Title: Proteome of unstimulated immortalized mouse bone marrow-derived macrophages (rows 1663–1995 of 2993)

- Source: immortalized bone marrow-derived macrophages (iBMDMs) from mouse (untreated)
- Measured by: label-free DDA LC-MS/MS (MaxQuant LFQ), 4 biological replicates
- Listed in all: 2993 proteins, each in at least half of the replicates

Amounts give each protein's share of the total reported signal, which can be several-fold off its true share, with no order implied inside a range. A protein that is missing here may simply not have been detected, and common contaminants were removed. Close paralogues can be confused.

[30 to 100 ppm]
- Acadsb
- Acot13
- Actn1
- Adam17
- Adam8
- Adam9
- Adprh
- Agfg2
- Agps
- Aimp2
- Akap8
- Alcam
- Ampd3
- Ankfy1
- Anp32e
- Anxa7
- Ap2a2
- Ap2b1
- Arfgap1
- Arfip1
- Arhgap25
- Arsa
- Atp1a3
- Atp6v0d1
- Aup1
- Bcas2
- Bcat2
- Bloc1s4
- Bms1
- Brd2
- Cad
- Camk2d
- Cars1
- Casp1
- Casp3
- Ccdc50
- Cd36
- Cdk2
- Cdkn2aip
- Cfp
- Cggbp1
- Chlsn
- Chmp1a
- Ciao2b
- Cisd2
- Clns1a
- Coa6
- Coa7
- Commd9
- Cops2
- Cpped1
- Cpsf2
- Cript
- Crkl
- Ctcf
- Ctps1
- Dck
- Ddx24
- Ddx27
- Ddx39a
- Dhdh
- Dhrs7
- Dnaja3
- Dnajc13
- Dnajc24
- Dnmt1
- Dnttip2
- Dok1
- Dpp3
- Drg1
- Edc4
- Efl1
- Eif3e
- Eif3k
- Eif4ebp1
- Emc8
- Eml4
- Eny2
- Epn1
- Eps15l1
- Erlin2
- Etfdh
- Exosc10
- Exosc5
- Ezr
- Fam177a1
- Fam50a
- Fam76b
- Fblim1
- Fdps
- Fip1l1
- Fkbp15
- Fli1
- Fto
- Ftsj3
- Gaa
- Gak
- Gatad2a
- Gatad2b
- Gfer
- Git1
- Glrx5
- Gm11100
- Golgb1
- Gps1
- Gpsm3
- Gripap1
- Grsf1
- Grwd1
- Gsk3b
- Gstp1/Gstp2
- Gvin1
- Gys1
- Hells
- Hs1bp3
- Huwe1
- Iars1
- Ifi30
- Ift22
- Ilf2
- Ilkap
- Imp4
- Ints12
- Ipo4
- Ipo5
- Itga5
- Ivd
- Kcnab2
- Kctd5
- Klc2
- Kpna2
- Kpna4
- Larp4b
- Leo1
- Lhpp
- Lig1
- Limd1
- Lpp
- Lrch4
- Lrpprc
- Lsm6
- Luc7l
- Ly9
- Lypla1
- Lztfl1
- Map1s
- Map2k1
- Map2k2
- Max
- Mbd2
- Mcm3
- Mcm4
- Mcm5
- Mcm7
- Mdp1
- Memo1
- Mki67
- Mmut
- Morc3
- Morf4l1
- Mpi
- Mrpl27
- Mrpl28
- Mrpl3
- Mrpl39
- Mrpl40
- Mrpl46
- Mrpl9
- Mrps16
- Mrps17
- Mrps21
- Mrps26
- Mrps28
- Mrps33
- Mrps35
- Mrps5
- Mrrf
- Mrto4
- Mtatp8
- Mthfsl
- Mtrex
- Naa15
- Naxd
- Ncapd2
- Nckap1l
- Ncoa5
- Ndufaf2
- Ndufv1
- Nfatc2
- Nfu1
- Nfxl1
- Nit1
- Nmi
- Nptn
- Nudt9
- Nufip2
- Nup107
- Nup153
- Nup214
- Nup35
- Nvl
- Ociad1
- Pafah1b1
- Pam16
- Parp3
- Pbdc1
- Pcca
- Pdcd11
- Pgm1
- Pgp
- Phpt1
- Pi4k2a
- Pid1
- Pip4k2b
- Pip4p2
- Pla2g4a
- Plekhf2
- Plrg1
- Pnp
- Pnpt1
- Polr1c
- Polr1e
- Polr1h
- Polr2a
- Polr2e
- Polr2l
- Pop1
- Ppan
- Ppat
- Ppie
- Ppig
- Ppp2r1b
- Ppp4r1
- Preb
- Prep
- Prkra
- Prmt5
- Psmf1
- Ptgr2
- Pts
- Puf60
- Pwp1
- Q6PIU9 – Uncharacterized protein FLJ45252 homolog
- Rab10
- Rab8b
- Rad21
- Ranbp2
- Rbm12
- Rbm27
- Riok3
- Rnaseh2b
- Rnf114
- Rpa2
- Rrs1
- RtcA
- RTRAF
- Rufy1
- S100a13
- Safb2
- Sec62
- Sf3b6
- Sgpl1
- Slc12a7
- Slc25a12
- Smarce1
- Smndc1
- Snap23
- Sntb2
- Snx4
- Soat1
- Sptan1
- Sra1
- Srp9
- Srpra
- Srrm1
- Stard5
- Sting1
- Stk24
- Strn
- Sts
- Stub1
- Stx4
- Stxbp2
- Sucla2
- Supt5h
- Swap70
- Sympk
- Synj1
- Taco1
- Tbcd
- Thoc1
- Thop1
- Tigar
- Tm9sf4
- Tmed10
- Top2a
- Tprkb
- Trmt2a
- Ttc4
- Txndc9
- Ube2g2
- Ubl4a
- Ufd1
- Ugdh
- Uhrf1
- Usp10
- Usp8
- Utp18
- Vcpip1
- Vps26a
- Vps28
- Vps4a
- Vrk1
- Washc1
- Wfdc17
- Zc3h4
- Zc3hav1
- Zc3hc1
- Zfand1
- Zpr1

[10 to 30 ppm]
- Aldh1b1
- Cd84
- Cep170
- Chrac1
- Clasp2
- Dock7
- Hirip3
- Icam1
- Mndal
- Mrpl41
- Nploc4
- Tdrd7
- Themis2